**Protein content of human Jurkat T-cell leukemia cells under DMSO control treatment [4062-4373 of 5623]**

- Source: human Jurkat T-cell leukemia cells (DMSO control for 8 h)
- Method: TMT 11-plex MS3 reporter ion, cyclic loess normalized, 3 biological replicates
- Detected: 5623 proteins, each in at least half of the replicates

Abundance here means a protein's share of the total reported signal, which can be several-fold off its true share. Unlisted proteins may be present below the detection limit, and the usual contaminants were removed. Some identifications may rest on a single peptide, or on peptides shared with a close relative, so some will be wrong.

Rank	Gene	Amount (ppm)
4062	SRCAP	6.5
4063	ZFAND1	6.5
4064	SETD1A	6.5
4065	TUT4	6.5
4066	TAF1/TAF1L	6.5
4067	EXOC6	6.5
4068	HMG20A	6.5
4069	FAM111A	6.5
4070	TFDP1	6.5
4071	PPP3CA	6.5
4072	ATG101	6.5
4073	ZBTB11	6.4
4074	SMIM7	6.4
4075	CPVL	6.4
4076	KBTBD6/KBTBD7	6.4
4077	CXXC1	6.4
4078	ACYP2	6.4
4079	CINP	6.4
4080	METTL18	6.4
4081	WDR62	6.4
4082	VCPIP1	6.4
4083	TBCC	6.4
4084	SUDS3	6.4
4085	ADNP2	6.4
4086	WDFY1	6.3
4087	POLR3B	6.3
4088	CRIPT	6.3
4089	MARK3/MARK1	6.3
4090	BST2	6.3
4091	RBMX2	6.3
4092	PLCL2	6.3
4093	NBN	6.3
4094	ZNF512B	6.3
4095	SIRT5	6.3
4096	GSTCD	6.2
4097	SRGAP2/SRGAP2B/SRGAP2C	6.2
4098	ZBED4	6.2
4099	UBE2E1	6.2
4100	LUZP1	6.2
4101	SURF2	6.2
4102	KDSR	6.2
4103	OSGEPL1	6.2
4104	LLGL1	6.2
4105	FLAD1	6.2
4106	NCDN	6.2
4107	PGGT1B	6.2
4108	NME7	6.2
4109	POLR3F	6.2
4110	TMEM97	6.2
4111	SFT2D2	6.2
4112	PTRH1	6.2
4113	CARMIL2	6.1
4114	POLR3D	6.1
4115	DSCC1	6.1
4116	SLC35A2	6.1
4117	ZKSCAN1	6.1
4118	POLD3	6.1
4119	ABHD11	6.1
4120	POM121B/POM121C/POM121	6
4121	MTRR	6
4122	MIS12	6
4123	KLC2	6
4124	UBL7	6
4125	MTBP	6
4126	CLCN7	6
4127	LCLAT1	6
4128	AGAP2	6
4129	HAUS1	6
4130	DCTN6	6
4131	DNAH5	6
4132	OXSM	6
4133	RMI2	6
4134	CDK4	6
4135	TMEM230	6
4136	KHDC4	6
4137	APTX	5.9
4138	MT-ND4	5.9
4139	ICMT	5.9
4140	PSMG4	5.9
4141	BRPF1	5.9
4142	HERPUD2	5.9
4143	MAD2L2	5.9
4144	CPPED1	5.9
4145	MOB4	5.9
4146	SLC25A46	5.9
4147	PYROXD1	5.9
4148	TSPAN14	5.8
4149	TERF1	5.8
4150	KLF16	5.8
4151	SELPLG	5.8
4152	KMT2B	5.8
4153	SHOC2	5.8
4154	PLXNA1/PLXNA4/PLXNA2	5.8
4155	PPFIA3	5.8
4156	GTF2H3	5.8
4157	GPAA1	5.8
4158	TCF7	5.8
4159	POLE	5.8
4160	USP1	5.8
4161	UXT	5.7
4162	GXYLT1	5.7
4163	LPIN1	5.7
4164	WDR4	5.7
4165	GOLGA5	5.7
4166	RPUSD3	5.7
4167	SPAST	5.7
4168	PARP16	5.7
4169	ZNF773	5.7
4170	CLDND1	5.7
4171	LDLR	5.7
4172	PNKP	5.7
4173	SGO2	5.7
4174	PXDN	5.7
4175	ZFC3H1	5.7
4176	TMEM131L	5.7
4177	ZNF318	5.7
4178	MAEA	5.7
4179	SUMF2	5.7
4180	TBC1D9B	5.7
4181	PIP5K1A	5.7
4182	HERC1	5.7
4183	NDC80	5.7
4184	GMEB2	5.7
4185	TBC1D2B	5.7
4186	BMP2K	5.7
4187	DTNBP1	5.6
4188	DSG2	5.6
4189	AKT1	5.6
4190	RAI1	5.6
4191	FSCN1	5.6
4192	INTS10	5.6
4193	DSN1	5.6
4194	CRACR2A	5.6
4195	TSPAN7	5.6
4196	TRIT1	5.6
4197	NAA16	5.6
4198	CD2	5.6
4199	HSPA6/HSPA7	5.6
4200	SLC39A11	5.5
4201	RAB33B/RAB33A	5.5
4202	BACC1	5.5
4203	MRPL34	5.5
4204	MPLKIP	5.5
4205	IRF2	5.5
4206	POGLUT1	5.5
4207	KLHL36	5.5
4208	UIMC1	5.5
4209	TSPAN3	5.5
4210	PARP4	5.5
4211	WDR48	5.5
4212	ALG3	5.5
4213	TRAF4	5.5
4214	TBC1D13	5.5
4215	FAM210A	5.5
4216	ITPR3	5.4
4217	CENPQ	5.4
4218	ACTMAP	5.4
4219	ARL6	5.4
4220	CCDC91	5.4
4221	MYO5A	5.4
4222	PHC2	5.4
4223	FASTKD5	5.4
4224	CCS	5.4
4225	ZFAND6	5.4
4226	BBS4	5.4
4227	LONP2	5.4
4228	MRPL48	5.4
4229	TMEM14C	5.4
4230	CDK13	5.4
4231	RAB11FIP1	5.4
4232	DCP2	5.4
4233	NFATC2	5.4
4234	EMB	5.4
4235	COMMD1	5.4
4236	UBIAD1	5.3
4237	ABCC5	5.3
4238	BCOR	5.3
4239	UAP1L1	5.3
4240	ASCC1	5.3
4241	FSD1	5.3
4242	TSC2	5.3
4243	TMEM38B	5.3
4244	WDR54	5.3
4245	MAP3K7	5.3
4246	ETV6	5.3
4247	CPD	5.3
4248	SCAPER	5.3
4249	PET100	5.3
4250	RNGTT	5.3
4251	PPP4R1	5.3
4252	GRAMD4	5.3
4253	GSPT2	5.2
4254	GRK6	5.2
4255	SIAE	5.2
4256	ZNF800	5.2
4257	S100A4	5.2
4258	INTS5	5.2
4259	DGKE	5.2
4260	POLR2I	5.2
4261	YIPF1	5.2
4262	PCIF1	5.2
4263	PI4KB	5.2
4264	SCO2	5.2
4265	TRAPPC11	5.2
4266	TYW1/TYW1B	5.2
4267	SAR1B	5.2
4268	PAPOLG	5.2
4269	HSD17B7	5.2
4270	RINT1	5.2
4271	ZNF286A	5.2
4272	PARP14	5.2
4273	SH3PXD2B	5.2
4274	VPS37A	5.2
4275	PTGES2	5.2
4276	RBMXL1	5.2
4277	JPH1	5.1
4278	RAB27A	5.1
4279	BAG4	5.1
4280	MOB2	5.1
4281	PLCB3	5.1
4282	WRAP53	5.1
4283	NRBF2	5.1
4284	SPAG1	5.1
4285	KDELR1/KDELR2	5.1
4286	SCLY	5.1
4287	ATP11B	5.1
4288	IFI35	5.1
4289	SPPL2B	5.1
4290	FAT1	5
4291	SBF1	5
4292	TBC1D10A	5
4293	ELL	5
4294	INTS4	5
4295	FYCO1	5
4296	ANKS1A	5
4297	DENND4C	5
4298	TRMT13	5
4299	PDK1	5
4300	PEX16	5
4301	ZNF316	5
4302	TRMU	5
4303	MRPL58	5
4304	MPC1	5
4305	ATR	4.9
4306	VTI1B	4.9
4307	TRAPPC10	4.9
4308	FOXP4	4.9
4309	BAP1	4.9
4310	MMAA	4.9
4311	RAB28	4.9
4312	VPS72	4.9
4313	UBXN6	4.9
4314	LGALSL	4.9
4315	SNX8	4.9
4316	POLR1F	4.9
4317	SKA1	4.9
4318	CEP78	4.8
4319	NKAPD1	4.8
4320	MOCS3	4.8
4321	FAM177A1	4.8
4322	AFDN	4.8
4323	MED30	4.8
4324	TAF8	4.8
4325	TCAF1	4.8
4326	ALKBH3	4.8
4327	LRRC8A	4.8
4328	PAK1	4.8
4329	CIT	4.8
4330	VPS50	4.8
4331	YJU2	4.8
4332	CD59	4.8
4333	HSF1	4.8
4334	PLD3	4.8
4335	R3HDM1	4.8
4336	ELP2	4.8
4337	HS1BP3	4.8
4338	LRRFIP2	4.8
4339	ARHGAP11B/ARHGAP11A	4.8
4340	C1orf50	4.7
4341	SPNS1	4.7
4342	ZCCHC9	4.7
4343	NRROS	4.7
4344	CRLF3	4.7
4345	KAT14	4.7
4346	SKIC2	4.7
4347	MED10	4.7
4348	NUB1	4.7
4349	GPATCH1	4.7
4350	FAIM	4.7
4351	TIMM17A	4.7
4352	ANAPC5	4.7
4353	DESI2	4.7
4354	LARP1B	4.7
4355	B3GAT3	4.7
4356	TUSC3	4.6
4357	KNSTRN	4.6
4358	REPIN1	4.6
4359	SMAD5	4.6
4360	IRF2BPL	4.6
4361	SDHAF2	4.6
4362	DUS1L	4.6
4363	SMYD2	4.6
4364	FHL3	4.6
4365	RUFY3	4.6
4366	CFAP36	4.6
4367	SYVN1	4.6
4368	PFKFB3/PFKFB2	4.6
4369	AP4B1	4.6
4370	RAMAC/RAMACL	4.6
4371	NQO1	4.6
4372	OTUD5	4.6
4373	FIGNL1	4.6